## Ctnnd2, Catenin delta-2, Mus musculus [O35927]

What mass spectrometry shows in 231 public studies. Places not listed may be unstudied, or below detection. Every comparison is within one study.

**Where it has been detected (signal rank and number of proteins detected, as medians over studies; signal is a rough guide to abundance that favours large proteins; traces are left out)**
• hippocampal neurons — #170 of 8000 (1 study)
• prefrontal cortex — #690 of 5600 (4 studies, 350 to 1000)
• cortical neurons (Mus musculus with West Nile virus) — #660 of 4800 (1 study)
• mixed forebrain culture — #550 of 3300 (1 study)
• thalamus — #720 of 5200 (2 studies, 480 to 950)
• medial prefrontal cortex — #510 of 2400 (1 study)
• cultured hippocampal neurons — #710 of 4400 (1 study)
• primary neurons — #1100 of 9200 (1 study)
• striatum — #840 of 4900 (10 studies, middle half 670 to 1300)
• frontal cortex — #960 of 5400 (2 studies, 940 to 980)
• cortex — #740 of 2900 (4 studies, 290 to 2900)
• brain — #950 of 4400 (44 studies, middle half 620 to 1400)
• corpus callosum — #1000 of 5100 (2 studies, 660 to 1400)
• dentate gyrus — #890 of 3800 (2 studies, 600 to 1200)
• cortico-hippocampal neurons — #920 of 3800 (1 study)
• hippocampus — #1000 of 4200 (43 studies, middle half 720 to 1300)
• hypothalamus — #1100 of 5000 (8 studies, middle half 880 to 1400)
• cerebral cortex — #1100 of 4400 (16 studies, middle half 650 to 1300)
• MIN6 cells — #1800 of 8300 (1 study)
• olfactory bulb — #1200 of 3600 (3 studies, 480 to 1500)
• cortical neurons — #1400 of 4900 (9 studies, middle half 660 to 1500)
• ventral tegmental area — #1200 of 3200 (1 study)
• Purkinje cells — #1100 of 2600 (1 study)
• cortical GFP-negative cells — #1400 of 4700 (1 study)
• hippocampal slice culture — #990 of 1800 (1 study)
• cerebellum — #1400 of 3600 (11 studies, middle half 1300 to 1600)
• neural stem cells — #1500 of 4000 (3 studies, 680 to 3400)
• embryonic cerebral cortex — #1900 of 6200 (2 studies, 1600 to 2200)
• motor cortex — #1100 of 2100 (1 study)
• nucleus accumbens — #1100 of 1900 (3 studies, 650 to 1800)
• brainstem — #1900 of 5000 (2 studies, 1700 to 2000)
• lens — #1500 of 3100 (2 studies, 1200 to 1700)
• retina — #1900 of 4500 (11 studies, middle half 1600 to 2200)
• midbrain — #2100 of 5100 (1 study)
• spinal cord — #1800 of 3400 (4 studies, 1400 to 2100)
• hippocampal CA pyramidal cell layer — #1900 of 3800 (1 study)
• dentate gyrus granule cell layer — #2000 of 3700 (1 study)
• cerebral microvessels — #1500 of 2300 (1 study)
• spinal cord stem cell cultures — #2400 of 4900 (1 study)
• cortical thymic epithelial cells — #1900 of 2900 (1 study)
• neural retina — #2800 of 6200 (2 studies, 2800 to 2900)
• astrocytes — #3200 of 6800 (2 studies, 2400 to 4000)
• forebrain — #2700 of 4700 (2 studies, 860 to 4500)
• hippocampal graft (Homo sapiens with Mus musculus) — #3800 of 7600 (1 study)
• neocortex — #3200 of 5100 (1 study)
• cortical cultures — #3000 of 4200 (1 study)
• pancreatic islets — #4500 of 8500 (2 studies, 3600 to 5300)
• dorsal root ganglion — #4600 of 8800 (2 studies, 4300 to 4800)
• spinal cord neural stem cells — #3800 of 5400 (1 study)
• cortical astrocytes — #4400 of 6500 (1 study)
• podocytes — #4800 of 7400 (1 study)
• embryo head — #4800 of 7400 (1 study)
• bone marrow-derived macrophages — #5200 of 7800 (1 study)

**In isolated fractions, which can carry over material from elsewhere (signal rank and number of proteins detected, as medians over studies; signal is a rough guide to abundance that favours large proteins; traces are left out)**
• brain, membranes — #120 of 3900 (3 studies, 90 to 380)
• hippocampus, FACS-sorted mossy fiber synaptosomes — #160 of 2400 (1 study)
• hippocampus, synaptic membranes — #220 of 2900 (1 study)
• forebrain, integral membranes — #220 of 1900 (1 study)
• cerebral cortex, synaptosomes — #400 of 6400 (2 studies, 310 to 490)
• prefrontal cortex, synaptic membranes — #290 of 3100 (1 study)
• brain, synaptoneurosomes — #380 of 4300 (1 study)
• spinal cord, insoluble fraction — #390 of 3800 (1 study)
• cerebral cortex, synaptoneurosomes — #480 of 5500 (2 studies, 380 to 590)
• striatum, synaptic membranes — #360 of 2700 (2 studies, 300 to 420)
• hippocampus, synaptosomes — #470 of 3900 (6 studies, 290 to 860)
• striatum synaptosomes, synaptosomes — #410 of 2500 (1 study)
• synaptosomes — #420 of 2300 (2 studies, 350 to 480)
• striatum, synaptosomes — #630 of 4300 (2 studies, 170 to 1100)
• cerebellum, synaptic membranes — #620 of 3000 (1 study)
• retina, membranes — #810 of 4200 (1 study)
• cerebral cortex, cytosol — #1200 of 8200 (1 study)
• brain, synaptic vesicles — #760 of 3100 (1 study)
• brain, mitochondria — #720 of 2700 (2 studies, 620 to 820)
• cortical neuron neurites, neurites — #950 of 4500 (1 study)
• brain, extracellular vesicles — #960 of 3700 (1 study)
• inferior colliculus, synaptosome-enriched P2 fraction — #1200 of 4700 (1 study)
• hippocampus, cytosol — #1600 of 7800 (1 study)
• cortical neuron soma, soma — #1500 of 5800 (1 study)

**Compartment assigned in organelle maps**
• plasma membrane — cortical neurons

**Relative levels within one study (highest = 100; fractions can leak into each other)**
• brain 100, kidney 8, liver 7
• brain 100, kidney 20, liver 20
• brain 100, large intestine 4, lung 4, stomach 3
• dorsal spinal cord 100, dorsal root ganglion 35
• fractions of neural stem cells: nucleus 100, whole 62, cytosol 50

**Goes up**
• neocortex lysate of CD-1 mice; E15.5 vs E14: 2.7-fold (n=3)
• polysome fraction from neocortex of CD-1 mice; E17 vs E15.5: 1.6-fold (n=3)
• subcutaneous white adipose tissue of male C57BL/6J mice; cold (5 °C) vs thermoneutral (30 °C), 3 weeks: 6.6-fold (n=5)

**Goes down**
• cultured primary cortical neurons from mouse embryos (DIV7); glutamate (240 min) vs untreated: 1.6-fold (n=3)
• lung tissue of mice; bleomycin-induced fibrosis at day 28 vs healthy day 0: 1.6-fold (n=4)
• pancreatic islets of female mice; beta-cell Vps41 knockout vs floxed control: 1.6-fold (n=3)
• sorted male germ cells from mouse testis; zygotene vs leptotene spermatocytes: 2.3-fold (n=3)
• sorted male germ cells from mouse testis; early pachytene vs zygotene spermatocytes: 1.8-fold (n=3)

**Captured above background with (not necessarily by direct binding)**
• streptavidin pull-downs of biotinylated proteins from cortex of adult mice with astrocyte-specific AAV expression; astrocyte TurboID pull-down vs tdTomato control pull-down, both PBS-injected: 6.7-fold (n=3)
• streptavidin pull-downs of biotinylated proteins from cortex of adult mice with astrocyte-specific AAV expression; astrocyte TurboID pull-down vs tdTomato control pull-down, both LPS-injected: 13-fold (n=3)
• streptavidin pull-downs of biotinylated proteins from isolated cortical blood vessels of adult mice with astrocyte-specific AAV expression; astrocyte TurboID endfoot pull-down vs tdTomato control pull-down, both PBS-injected: 2.8-fold (n=3)
• streptavidin pull-downs of biotinylated proteins from isolated cortical blood vessels of adult mice with astrocyte-specific AAV expression; astrocyte TurboID endfoot pull-down vs tdTomato control pull-down, both LPS-injected: 4.7-fold (n=3)
• streptavidin pull-downs of biotinylated proteins from mouse cortical neurons; PSD95 turboID vs no turboID: 5.6-fold (n=2)
• streptavidin pull-downs of biotinylated proteins from cultured mouse embryonic cortical neurons; Myc-BirA*-TRIM9 deltaRING pull-down vs Myc-BirA* alone: 7.8-fold (n=2)
• streptavidin pull-downs of biotinylated proteins from cultured mouse embryonic cortical neurons; Myc-BirA*-TRIM67 deltaRING pull-down vs Myc-BirA* alone: 6.1-fold (n=2)
• Cplx4 peptide affinity purifications from detergent extracts of adult mouse retina; wild-type Cplx4 peptide pull-down vs SNARE-binding-deficient mutant Cplx4 peptide pull-down: 3-fold (n=6, technical repeats)
• streptavidin pull-downs from somatosensory cortex of Tlx3-Cre mice (layer 5 IT neurons); PSD-targeted TurboID vs no TurboID: 19-fold (n=2)
• streptavidin pull-downs from somatosensory cortex of Sim1-Cre mice (layer 5 PT neurons); PSD-targeted TurboID vs no TurboID: 19-fold (n=2)
• streptavidin pull-downs from striatum of adult mice with APEX2 expressed in dopaminergic neurons; APEX2 labeling vs APEX2-negative control: 19-fold (n=4)
• streptavidin pull-downs of APEX2-biotinylated proteins from the striatum of adult mice with Anxa1-Cre-targeted dopamine axons; Anxa1-Cre APEX2 pull-down vs Cre-negative control, Lrrk2 G2019S vehicle: 8-fold (n=3)

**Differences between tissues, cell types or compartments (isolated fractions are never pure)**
• Mus musculus; isolated brain endothelial cells vs full brain tissue: 38-fold lower (n=4)
• Mus musculus synaptic membranes; cerebellum vs hippocampus, males: 2.5-fold lower (n=4)
• Mus musculus; dorsal spinal cord vs dorsal root ganglia: 2.9-fold higher (n=6)
• Mus musculus; kidney vs brain: 13-fold lower (n=2)
• Mus musculus; kidney vs brain: 5.1-fold lower (n=2)
• Mus musculus; liver vs brain: 14-fold lower (n=2)
• Mus musculus; liver vs brain: 5.1-fold lower (n=2)
• mouse neural stem cells; nucleus vs whole cell input: 1.5-fold higher (n=4)
• mouse neural stem cells; nucleus vs cytosol: 1.8-fold higher (n=4)

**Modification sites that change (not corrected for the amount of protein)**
• S1087 phosphorylation (O35927): cortex of 4-6 week-old mice; TrkC D240A;D242A knock-in vs wild type: 1.4-fold lower (n=4)
• S1104 phosphorylation (O35927): cortex of 4-6 week-old mice; TrkC D240A;D242A knock-in vs wild type: 1.4-fold higher (n=4)
• S282 phosphorylation (O35927): cultured hippocampal neurons from mouse embryos (DIV21); high KCl (56 mM, 5 min) vs low KCl (5.6 mM, 5 min): 1.4-fold higher (n=4)
• S296 and/or S300 phosphorylation (O35927): hippocampus of adult male C57BL/6N mice; pilocarpine-induced status epilepticus vs mock treatment, both 24 h after, diazepam given to both: 1.3-fold lower (n=4)
• S529 phosphorylation (O35927): mouse embryonic stem cells (E14TG2a) differentiated towards epiblast-like cells; 5 min of epiblast-like cell induction vs untreated: 14-fold higher (n=4)
• S529 phosphorylation (O35927): mouse embryonic stem cells (E14TG2a) differentiated towards epiblast-like cells; 30 min of epiblast-like cell induction vs untreated: 14-fold higher (n=4)
• S529 phosphorylation (O35927): mouse embryonic stem cells (E14TG2a) differentiated towards epiblast-like cells; 1 h of epiblast-like cell induction vs untreated: 12-fold higher (n=4)
• T1064 phosphorylation (O35927): cortex of 4-6 week-old mice; TrkC D240A;D242A knock-in vs wild type: 1.3-fold lower (n=4)
• T275 phosphorylation (O35927): cultured hippocampal neurons from mouse embryos (DIV21); high KCl (56 mM, 5 min) vs low KCl (5.6 mM, 5 min): 1.5-fold lower (n=4)